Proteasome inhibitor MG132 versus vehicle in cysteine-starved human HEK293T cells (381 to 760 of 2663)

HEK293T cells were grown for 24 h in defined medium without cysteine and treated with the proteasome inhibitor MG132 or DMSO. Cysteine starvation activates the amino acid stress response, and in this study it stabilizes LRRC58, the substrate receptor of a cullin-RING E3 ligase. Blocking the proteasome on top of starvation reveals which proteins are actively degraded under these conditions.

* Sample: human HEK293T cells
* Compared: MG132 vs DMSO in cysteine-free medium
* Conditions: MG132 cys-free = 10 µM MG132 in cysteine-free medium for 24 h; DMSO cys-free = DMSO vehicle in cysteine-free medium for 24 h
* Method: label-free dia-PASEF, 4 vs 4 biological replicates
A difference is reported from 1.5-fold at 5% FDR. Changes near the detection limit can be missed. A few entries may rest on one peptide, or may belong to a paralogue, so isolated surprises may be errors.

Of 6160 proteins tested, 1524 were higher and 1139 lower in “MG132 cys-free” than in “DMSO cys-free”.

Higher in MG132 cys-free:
gene name,protein,fold
GMPPB,Mannose-1-phosphate guanylyltransferase catalytic subunit beta,3.2-fold
NEU1,Sialidase-1,3.2-fold
RAB2A,Ras-related protein Rab-2A,3.2-fold
KLHL9,Kelch-like protein 9,3.2-fold
HSD17B12,Very-long-chain 3-oxoacyl-CoA reductase,3.2-fold
POLR2G,DNA-directed RNA polymerase II subunit RPB7,3.2-fold
GRK2,Beta-adrenergic receptor kinase 1,3.2-fold
TCAF1,TRPM8 channel-associated factor 1,3.2-fold
MARCHF7,E3 ubiquitin-protein ligase MARCHF7,3.2-fold
LIPA,Lysosomal acid lipase/cholesteryl ester hydrolase,3.2-fold
HAS1,Hyaluronan synthase 1,3.2-fold
ATP5MG,"ATP synthase F(0) complex subunit g, mitochondrial",3.2-fold
NFE2L1,Endoplasmic reticulum membrane sensor NFE2L1,3.2-fold
GOLGA7,Golgin subfamily A member 7,3.2-fold
HSPA1L,Heat shock 70 kDa protein 1-like,3.2-fold
GNPNAT1,Glucosamine 6-phosphate N-acetyltransferase,3.2-fold
PSMD8,26S proteasome non-ATPase regulatory subunit 8,3.2-fold
PPIC,Peptidyl-prolyl cis-trans isomerase C,3.1-fold
MOGS,Mannosyl-oligosaccharide glucosidase,3.1-fold
RAB21,Ras-related protein Rab-21,3.1-fold
GLT8D1,Glycosyltransferase 8 domain-containing protein 1,3.1-fold
GBA1,Lysosomal acid glucosylceramidase,3.1-fold
HSP90AB2P,Putative heat shock protein HSP 90-beta 2,3.1-fold
SEC11A,Signal peptidase complex catalytic subunit SEC11A,3.1-fold
FASN,Fatty acid synthase,3.1-fold
SIVA1,Apoptosis regulatory protein Siva,3.1-fold
TYMS,Thymidylate synthase,3.1-fold
RABAC1,Prenylated Rab acceptor protein 1,3.1-fold
SIGMAR1,Sigma non-opioid intracellular receptor 1,3.1-fold
RRM1,Ribonucleoside-diphosphate reductase large subunit,3.1-fold
POLR1F,DNA-directed RNA polymerase I subunit RPA43,3.1-fold
BUB3,Mitotic checkpoint protein BUB3,3.1-fold
HSP90AA1,Heat shock protein HSP 90-alpha,3.1-fold
ARF4,ADP-ribosylation factor 4,3.1-fold
RAB1A,Ras-related protein Rab-1A,3.1-fold
NOMO1,BOS complex subunit NOMO1,3.1-fold
VKORC1,Vitamin K epoxide reductase complex subunit 1,3.1-fold
ZMPSTE24,CAAX prenyl protease 1 homolog,3.1-fold
CCHCR1,Coiled-coil alpha-helical rod protein 1,3.1-fold
AMD1,S-adenosylmethionine decarboxylase proenzyme,3-fold
CD151,CD151 antigen,3-fold
MAPK8IP1,C-Jun-amino-terminal kinase-interacting protein 1,3-fold
APP,Amyloid-beta precursor protein,3-fold
RAB5C,Ras-related protein Rab-5C,3-fold
PPP4C,Serine/threonine-protein phosphatase 4 catalytic subunit,3-fold
EMC7,Endoplasmic reticulum membrane protein complex subunit 7,3-fold
GTF2H2/GTF2H2C,General transcription factor IIH subunit 2,3-fold
RPN2,Dolichyl-diphosphooligosaccharide--protein glycosyltransferase subunit 2,3-fold
REST,RE1-silencing transcription factor,3-fold
PPP1R15B,Protein phosphatase 1 regulatory subunit 15B,3-fold
COX7A2,"Cytochrome c oxidase subunit 7A2, mitochondrial",3-fold
KCTD5,BTB/POZ domain-containing protein KCTD5,3-fold
TMEM43,Transmembrane protein 43,3-fold
RPLP0,Large ribosomal subunit protein uL10,3-fold
BAHD1,Bromo adjacent homology domain-containing 1 protein,3-fold
DHRS7,Dehydrogenase/reductase SDR family member 7,3-fold
SACM1L,Phosphatidylinositol-3-phosphatase SAC1,3-fold
SERPINH1,Serpin H1,3-fold
TPRKB,EKC/KEOPS complex subunit TPRKB,3-fold
FBXO5,F-box only protein 5,3-fold
GFPT1,Glutamine--fructose-6-phosphate aminotransferase [isomerizing] 1,3-fold
GRHL1,Grainyhead-like protein 1 homolog,3-fold
ASXL1,Polycomb group protein ASXL1,3-fold
ETNK1,Ethanolamine kinase 1,3-fold
GNAI2,Guanine nucleotide-binding protein G(i) subunit alpha-2,3-fold
ZBTB8OS,Protein archease,3-fold
EEF1G,Elongation factor 1-gamma,3-fold
EIF3M,Eukaryotic translation initiation factor 3 subunit M,3-fold
YKT6,Synaptobrevin homolog YKT6,3-fold
NKIRAS2,NF-kappa-B inhibitor-interacting Ras-like protein 2,3-fold
CSE1L,Exportin-2,3-fold
PPT2,Lysosomal thioesterase PPT2,2.9-fold
CEP57,Centrosomal protein of 57 kDa,2.9-fold
VPS26A,Vacuolar protein sorting-associated protein 26A,2.9-fold
NUDT21,Cleavage and polyadenylation specificity factor subunit 5,2.9-fold
NUP188,Nucleoporin NUP188,2.9-fold
DYNLL1,"Dynein light chain 1, cytoplasmic",2.9-fold
RAC3,Ras-related C3 botulinum toxin substrate 3,2.9-fold
IFRD1,Interferon-related developmental regulator 1,2.9-fold
RAB14,Ras-related protein Rab-14,2.9-fold
MED10,Mediator of RNA polymerase II transcription subunit 10,2.9-fold
STT3B,Dolichyl-diphosphooligosaccharide--protein glycosyltransferase subunit STT3B,2.9-fold
MIIP,Migration and invasion-inhibitory protein,2.9-fold
CDK4,Cyclin-dependent kinase 4,2.9-fold
RAP2B,Ras-related protein Rap-2b,2.9-fold
RAP1A,Ras-related protein Rap-1A,2.9-fold
NUSAP1,Nucleolar and spindle-associated protein 1,2.9-fold
UBALD2,UBA-like domain-containing protein 2,2.9-fold
ARPC2,Actin-related protein 2/3 complex subunit 2,2.9-fold
CDC123,Translation initiation factor eIF2 assembly protein,2.9-fold
TRIM44,Tripartite motif-containing protein 44,2.9-fold
POLR2E,"DNA-directed RNA polymerases I, II, and III subunit RPABC1",2.9-fold
CASP2,Caspase-2,2.9-fold
MCM7,DNA replication licensing factor MCM7,2.9-fold
LYN,Tyrosine-protein kinase Lyn,2.9-fold
EIF3L,Eukaryotic translation initiation factor 3 subunit L,2.9-fold
UHRF1,E3 ubiquitin-protein ligase UHRF1,2.9-fold
FBXO28,F-box only protein 28,2.9-fold
UNG,Uracil-DNA glycosylase,2.9-fold
COPZ1,Coatomer subunit zeta-1,2.9-fold
SOX18,Transcription factor SOX-18,2.8-fold
LMAN2,Vesicular integral-membrane protein VIP36,2.8-fold
NRAS,GTPase NRas,2.8-fold
ZNG1C/ZNG1E,Zinc-regulated GTPase metalloprotein activator 1C,2.8-fold
ELP2,Elongator complex protein 2,2.8-fold
INTS14,Integrator complex subunit 14,2.8-fold
KLF5,Krueppel-like factor 5,2.8-fold
RAB9A,Ras-related protein Rab-9A,2.8-fold
SPTLC1,Serine palmitoyltransferase 1,2.8-fold
OGT,UDP-N-acetylglucosamine--peptide N-acetylglucosaminyltransferase 110 kDa subunit,2.8-fold
ALKBH3,Alpha-ketoglutarate-dependent dioxygenase alkB homolog 3,2.8-fold
RHOA,Transforming protein RhoA,2.8-fold
PTP4A1,Protein tyrosine phosphatase type IVA 1,2.8-fold
NUP155,Nuclear pore complex protein Nup155,2.8-fold
ATP2A2,Sarcoplasmic/endoplasmic reticulum calcium ATPase 2,2.8-fold
TUFT1,Tuftelin,2.8-fold
RPS13,Small ribosomal subunit protein uS15,2.8-fold
PRMT1,Protein arginine N-methyltransferase 1,2.8-fold
MAGT1,Dolichyl-diphosphooligosaccharide--protein glycosyltransferase subunit MAGT1,2.8-fold
AHSA1,Activator of 90 kDa heat shock protein ATPase homolog 1,2.8-fold
DLL1,Delta-like protein 1,2.8-fold
RFWD3,E3 ubiquitin-protein ligase RFWD3,2.8-fold
RAB11B,Ras-related protein Rab-11B,2.8-fold
CD63,CD63 antigen,2.8-fold
MAGOH,Protein mago nashi homolog,2.8-fold
PSMD7,26S proteasome non-ATPase regulatory subunit 7,2.8-fold
HMGCS1,"Hydroxymethylglutaryl-CoA synthase, cytoplasmic",2.8-fold
TSPAN6,Tetraspanin-6,2.8-fold
ESYT2,Extended synaptotagmin-2,2.7-fold
ACLY,ATP-citrate synthase,2.7-fold
MEN1,Menin,2.7-fold
MORC4,MORC family CW-type zinc finger protein 4,2.7-fold
SKIL,Ski-like protein,2.7-fold
SLC4A7,Sodium bicarbonate cotransporter 3,2.7-fold
EIF2S3,Eukaryotic translation initiation factor 2 subunit 3,2.7-fold
MTX2,Metaxin-2,2.7-fold
GNB4,Guanine nucleotide-binding protein subunit beta-4,2.7-fold
PTPA,Serine/threonine-protein phosphatase 2A activator,2.7-fold
YRDC,Threonylcarbamoyl-AMP synthase,2.7-fold
WDR82,WD repeat-containing protein 82,2.7-fold
ARL1,ADP-ribosylation factor-like protein 1,2.7-fold
RPL15,Large ribosomal subunit protein eL15,2.7-fold
PPP1CB,Serine/threonine-protein phosphatase PP1-beta catalytic subunit,2.7-fold
FDPS,Farnesyl pyrophosphate synthase,2.7-fold
CDC25B,M-phase inducer phosphatase 2,2.7-fold
METTL26,Methyltransferase-like 26,2.7-fold
RRAGC,Ras-related GTP-binding protein C,2.7-fold
GPI,Glucose-6-phosphate isomerase,2.7-fold
RPS15A,Small ribosomal subunit protein uS8,2.7-fold
RSU1,Ras suppressor protein 1,2.7-fold
MSH2,DNA mismatch repair protein Msh2,2.7-fold
COPS6,COP9 signalosome complex subunit 6,2.7-fold
RHEB,GTP-binding protein Rheb,2.7-fold
C14orf119,Uncharacterized protein C14orf119,2.7-fold
TMEM33,Transmembrane protein 33,2.7-fold
POTEB/POTEB2/POTEA/…,POTE ankyrin domain family member B,2.7-fold
BZW1,eIF5-mimic protein 2,2.7-fold
RACK1,Small ribosomal subunit protein RACK1,2.7-fold
VMA21,Vacuolar ATPase assembly integral membrane protein VMA21,2.7-fold
SPCS3,Signal peptidase complex subunit 3,2.7-fold
TSEN34,tRNA-splicing endonuclease subunit Sen34,2.7-fold
PSMA4,Proteasome subunit alpha type-4,2.7-fold
GGNBP2,Gametogenetin-binding protein 2,2.7-fold
NDUFAF4,NADH dehydrogenase [ubiquinone] 1 alpha subcomplex assembly factor 4,2.7-fold
PLIN2,Perilipin-2,2.6-fold
PSMD13,26S proteasome non-ATPase regulatory subunit 13,2.6-fold
CDKAL1,Threonylcarbamoyladenosine tRNA methylthiotransferase,2.6-fold
CBX6,Chromobox protein homolog 6,2.6-fold
RAP1B,Ras-related protein Rap-1b,2.6-fold
PSMD14,26S proteasome non-ATPase regulatory subunit 14,2.6-fold
CNOT6L/CNOT6,CCR4-NOT transcription complex subunit 6-like,2.6-fold
CCNB1,G2/mitotic-specific cyclin-B1,2.6-fold
TNPO2,Transportin-2,2.6-fold
GPS1,COP9 signalosome complex subunit 1,2.6-fold
AP1G1,AP-1 complex subunit gamma-1,2.6-fold
USP33,Ubiquitin carboxyl-terminal hydrolase 33,2.6-fold
RPL30,Large ribosomal subunit protein eL30,2.6-fold
POMK,Protein O-mannose kinase,2.6-fold
PTTG1,Securin,2.6-fold
RRAGA/RRAGB,Ras-related GTP-binding protein A,2.6-fold
MRPS16,Small ribosomal subunit protein bS16m,2.6-fold
SQLE,Squalene monooxygenase,2.6-fold
FAHD1,"Oxaloacetate tautomerase FAHD1, mitochondrial",2.6-fold
VPS35,Vacuolar protein sorting-associated protein 35,2.6-fold
BPNT2,"Golgi-resident adenosine 3',5'-bisphosphate 3'-phosphatase",2.6-fold
COMMD10,COMM domain-containing protein 10,2.6-fold
HSP90AB4P,Putative heat shock protein HSP 90-beta 4,2.6-fold
VAC14,Protein VAC14 homolog,2.6-fold
RPS24,Small ribosomal subunit protein eS24,2.6-fold
CRYZL1,Quinone oxidoreductase-like protein 1,2.6-fold

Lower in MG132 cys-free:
gene name,description,fold
SLITRK5,SLIT and NTRK-like protein 5,2.2-fold
AHCYL2,Adenosylhomocysteinase 3,2.2-fold
DNASE2,Deoxyribonuclease-2-alpha,2.2-fold
ETAA1,Ewing's tumor-associated antigen 1,2.2-fold
MSN,Moesin,2.2-fold
PHC1,Polyhomeotic-like protein 1,2.2-fold
SERPINE2,Glia-derived nexin,2.2-fold
ANK2,Ankyrin-2,2.2-fold
RAD9A,Cell cycle checkpoint control protein RAD9A,2.2-fold
OGFRL1,Opioid growth factor receptor-like protein 1,2.2-fold
TOP2B,DNA topoisomerase 2-beta,2.2-fold
FOXP2,Forkhead box protein P2,2.2-fold
HDGFL3,Hepatoma-derived growth factor-related protein 3,2.2-fold
CFDP1,Craniofacial development protein 1,2.2-fold
ATAD3A,ATPase family AAA domain-containing protein 3A,2.2-fold
MIA2,Melanoma inhibitory activity protein 2,2.2-fold
GLRX,Glutaredoxin-1,2.2-fold
UIMC1,BRCA1-A complex subunit RAP80,2.2-fold
C15orf40,UPF0235 protein C15orf40,2.2-fold
HNRNPM,Heterogeneous nuclear ribonucleoprotein M,2.1-fold
GLCCI1,Glucocorticoid-induced transcript 1 protein,2.1-fold
PDLIM1,PDZ and LIM domain protein 1,2.1-fold
COA4,"Cytochrome c oxidase assembly factor 4 homolog, mitochondrial",2.1-fold
UNK,RING finger protein unkempt homolog,2.1-fold
TNKS1BP1,182 kDa tankyrase-1-binding protein,2.1-fold
PABIR1,PPP2R1A-PPP2R2A-interacting phosphatase regulator 1,2.1-fold
FAM107B,Protein FAM107B,2.1-fold
HSF1,Heat shock factor protein 1,2.1-fold
PPP6R2,Serine/threonine-protein phosphatase 6 regulatory subunit 2,2.1-fold
PARN,Poly(A)-specific ribonuclease PARN,2.1-fold
C1orf226,Uncharacterized protein C1orf226,2.1-fold
COPS9,COP9 signalosome complex subunit 9,2.1-fold
SRPK2,SRSF protein kinase 2,2.1-fold
FAM136A,Protein FAM136A,2.1-fold
CHCHD5,Coiled-coil-helix-coiled-coil-helix domain-containing protein 5,2.1-fold
HDAC5,Histone deacetylase 5,2.1-fold
LYRM7,Complex III assembly factor LYRM7,2.1-fold
MAPT,Microtubule-associated protein tau,2.1-fold
FTSJ3,pre-rRNA 2'-O-ribose RNA methyltransferase FTSJ3,2.1-fold
DOCK4,Dedicator of cytokinesis protein 4,2.1-fold
ARPIN,Arpin,2.1-fold
PYM1,Partner of Y14 and mago,2.1-fold
MBD6,Methyl-CpG-binding domain protein 6,2.1-fold
ZIC5,Zinc finger protein ZIC 5,2.1-fold
EPB41L1,Band 4.1-like protein 1,2.1-fold
NEK1,Serine/threonine-protein kinase Nek1,2.1-fold
WIPF1,WAS/WASL-interacting protein family member 1,2.1-fold
SH3KBP1,SH3 domain-containing kinase-binding protein 1,2.1-fold
BTF3L4,Transcription factor BTF3 homolog 4,2.1-fold
TTC28,Tetratricopeptide repeat protein 28,2.1-fold
AGA,N(4)-(beta-N-acetylglucosaminyl)-L-asparaginase,2.1-fold
RAD23B,UV excision repair protein RAD23 homolog B,2.1-fold
TCEAL3,Transcription elongation factor A protein-like 3,2.1-fold
COIL,Coilin,2.1-fold
FBXL19,F-box/LRR-repeat protein 19,2.1-fold
SIPA1L2,Signal-induced proliferation-associated 1-like protein 2,2.1-fold
MINDY2,Ubiquitin carboxyl-terminal hydrolase MINDY-2,2.1-fold
MRPL54,Large ribosomal subunit protein mL54,2.1-fold
COX17,Cytochrome c oxidase copper chaperone,2.1-fold
OXLD1,Oxidoreductase-like domain-containing protein 1,2.1-fold
KIAA0232,Uncharacterized protein KIAA0232,2.1-fold
FUOM,Fucose mutarotase,2.1-fold
FBF1,Fas-binding factor 1,2.1-fold
CARHSP1,Calcium-regulated heat-stable protein 1,2.1-fold
INPPL1,"Phosphatidylinositol 3,4,5-trisphosphate 5-phosphatase 2",2.1-fold
MTFR1L,Mitochondrial fission regulator 1-like,2.1-fold
HMGN1,Non-histone chromosomal protein HMG-14,2.1-fold
PTPN13,Tyrosine-protein phosphatase non-receptor type 13,2.1-fold
MYO9A,Unconventional myosin-IXa,2.1-fold
EEA1,Early endosome antigen 1,2.1-fold
MAVS,Mitochondrial antiviral-signaling protein,2.1-fold
NPM1,Nucleophosmin,2.1-fold
ZCCHC24,Zinc finger CCHC domain-containing protein 24,2.1-fold
LRRFIP1,Leucine-rich repeat flightless-interacting protein 1,2.1-fold
NEDD8,Ubiquitin-like protein NEDD8,2.1-fold
CTTN,Src substrate cortactin,2.1-fold
PAIP2B,Polyadenylate-binding protein-interacting protein 2B,2.1-fold
USP34,Ubiquitin carboxyl-terminal hydrolase 34,2.1-fold
SCP2,Sterol carrier protein 2,2.1-fold
SMARCAL1,SWI/SNF-related matrix-associated actin-dependent regulator of chromatin subfamily A-like protein 1,2.1-fold
RWDD1,RWD domain-containing protein 1,2.1-fold
ADD3,Gamma-adducin,2.1-fold
DENR,Density-regulated protein,2-fold
SARNP,SAP domain-containing ribonucleoprotein,2-fold
SNCA,Alpha-synuclein,2-fold
ZMYM3,Zinc finger MYM-type protein 3,2-fold
EIF4G3,Eukaryotic translation initiation factor 4 gamma 3,2-fold
MAP4,Microtubule-associated protein 4,2-fold
GMIP,GEM-interacting protein,2-fold
PATL1,Protein PAT1 homolog 1,2-fold
MARF1,Meiosis regulator and mRNA stability factor 1,2-fold
RNF214,RING finger protein 214,2-fold
POU3F2,"POU domain, class 3, transcription factor 2",2-fold
GADD45GIP1,Large ribosomal subunit protein mL64,2-fold
ZNF185,Zinc finger protein 185,2-fold
EYA4,Protein phosphatase EYA4,2-fold
PLCL2,Inactive phospholipase C-like protein 2,2-fold
NDUFS4,"NADH dehydrogenase [ubiquinone] iron-sulfur protein 4, mitochondrial",2-fold
LSM7,U6 snRNA-associated Sm-like protein LSm7,2-fold
NR3C2,Mineralocorticoid receptor,2-fold
TOM1L2,TOM1-like protein 2,2-fold
ZC3H4,Zinc finger CCCH domain-containing protein 4,2-fold
ANK3,Ankyrin-3,2-fold
ADD2,Beta-adducin,2-fold
LEO1,RNA polymerase-associated protein LEO1,2-fold
DDX19B,ATP-dependent RNA helicase DDX19B,2-fold
PCNP,PEST proteolytic signal-containing nuclear protein,2-fold
KTN1,Kinectin,2-fold
LTBP1,Latent-transforming growth factor beta-binding protein 1,2-fold
ZNF33A,Zinc finger protein 33A,2-fold
RNASET2,Ribonuclease T2,2-fold
USP54,Ubiquitin carboxyl-terminal hydrolase 54,2-fold
WDR44,WD repeat-containing protein 44,2-fold
CLNS1A,Methylosome subunit pICln,2-fold
TMSB4X,Thymosin beta-4,2-fold
MPLKIP,M-phase-specific PLK1-interacting protein,2-fold
HNRNPD,Heterogeneous nuclear ribonucleoprotein D0,2-fold
FKBP1B,Peptidyl-prolyl cis-trans isomerase FKBP1B,2-fold
CARMIL1,F-actin-uncapping protein LRRC16A,2-fold
UBQLN2,Ubiquilin-2,2-fold
MAP1B,Microtubule-associated protein 1B,2-fold
CEP44,Centrosomal protein of 44 kDa,2-fold
RBM20,RNA-binding protein 20,2-fold
TGFBR3,Transforming growth factor beta receptor type 3,2-fold
ISCA1,"Iron-sulfur cluster assembly 1 homolog, mitochondrial",2-fold
LSM5,U6 snRNA-associated Sm-like protein LSm5,2-fold
BRAT1,Integrator complex assembly factor BRAT1,2-fold
TXNDC17,Thioredoxin domain-containing protein 17,2-fold
IGFBP2,Insulin-like growth factor-binding protein 2,2-fold
HDGF,Hepatoma-derived growth factor,2-fold
LASP1,LIM and SH3 domain protein 1,2-fold
JARID2,Protein Jumonji,2-fold
PCIF1,mRNA (2'-O-methyladenosine-N(6)-)-methyltransferase,2-fold
CC2D1B,Coiled-coil and C2 domain-containing protein 1B,2-fold
NOL8,Nucleolar protein 8,2-fold
GAB1,GRB2-associated-binding protein 1,2-fold
RABL6,Rab-like protein 6,2-fold
ATP5PF,"ATP synthase peripheral stalk subunit F6, mitochondrial",2-fold
ANP32A,Acidic leucine-rich nuclear phosphoprotein 32 family member A,2-fold
HMGA2,High mobility group protein HMGI-C,2-fold
CAAP1,Caspase activity and apoptosis inhibitor 1,2-fold
OSTM1,Osteopetrosis-associated transmembrane protein 1,2-fold
IRS1,Insulin receptor substrate 1,2-fold
SH3BGRL3,SH3 domain-binding glutamic acid-rich-like protein 3,2-fold
GRB10,Growth factor receptor-bound protein 10,2-fold
FKBP3,Peptidyl-prolyl cis-trans isomerase FKBP3,2-fold
DPF3,Zinc finger protein DPF3,2-fold
HMGN5,High mobility group nucleosome-binding domain-containing protein 5,2-fold
C1orf52,UPF0690 protein C1orf52,2-fold
COX5A,"Cytochrome c oxidase subunit 5A, mitochondrial",2-fold
LGALS1,Galectin-1,2-fold
KRI1,Protein KRI1 homolog,2-fold
APLF,Aprataxin and PNK-like factor,2-fold
ZNF76,Zinc finger protein 76,2-fold
ZNF318,Zinc finger protein 318,2-fold
CHCHD1,Small ribosomal subunit protein mS37,2-fold
AVEN,Cell death regulator Aven,2-fold
BLOC1S5,Biogenesis of lysosome-related organelles complex 1 subunit 5,2-fold
CDC42BPB,Serine/threonine-protein kinase MRCK beta,2-fold
HDAC4,Histone deacetylase 4,2-fold
SOD1,Superoxide dismutase [Cu-Zn],2-fold
CPLX1,Complexin-1,2-fold
LSM14B,Protein LSM14 homolog B,2-fold
CAMSAP3,Calmodulin-regulated spectrin-associated protein 3,2-fold
CST3,Cystatin-C,1.9-fold
WASF3,Actin-binding protein WASF3,1.9-fold
MRPL12,Large ribosomal subunit protein bL12m,1.9-fold
STMN2,Stathmin-2,1.9-fold
POLR1D,DNA-directed RNA polymerases I and III subunit RPAC2,1.9-fold
ADGRE5,Adhesion G protein-coupled receptor E5,1.9-fold
DNAJA3,"DnaJ homolog subfamily A member 3, mitochondrial",1.9-fold
MRPL50,Large ribosomal subunit protein mL50,1.9-fold
EEF2K,Eukaryotic elongation factor 2 kinase,1.9-fold
ZNF70,Zinc finger protein 70,1.9-fold
ASRGL1,Isoaspartyl peptidase/L-asparaginase,1.9-fold
NCOA2,Nuclear receptor coactivator 2,1.9-fold
BOLA2,BolA-like protein 2,1.9-fold
CTNNBIP1,Beta-catenin-interacting protein 1,1.9-fold
VAMP2,Vesicle-associated membrane protein 2,1.9-fold
NDUFAF8,NADH dehydrogenase [ubiquinone] 1 alpha subcomplex assembly factor 8,1.9-fold
GSPT2,Eukaryotic peptide chain release factor GTP-binding subunit ERF3B,1.9-fold
EMSY,BRCA2-interacting transcriptional repressor EMSY,1.9-fold
CNTRL,Centriolin,1.9-fold
PVALB,Parvalbumin alpha,1.9-fold
SNX18,Sorting nexin-18,1.9-fold
MBD2,Methyl-CpG-binding domain protein 2,1.9-fold
MRNIP,MRN complex-interacting protein,1.9-fold
DPY30,Protein dpy-30 homolog,1.9-fold
WDR62,WD repeat-containing protein 62,1.9-fold
PSIP1,PC4 and SFRS1-interacting protein,1.9-fold